# TG 10:0_17:1_18:1

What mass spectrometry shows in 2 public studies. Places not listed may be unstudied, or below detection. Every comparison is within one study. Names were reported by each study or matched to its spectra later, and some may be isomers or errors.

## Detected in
* HCT116 spheroids (Homo sapiens) | 1 study
* HT-29 spheroids (Homo sapiens) | 1 study
* inguinal adipose tissue (Mus musculus) | 1 study
* perigonadal adipose tissue (Mus musculus) | 1 study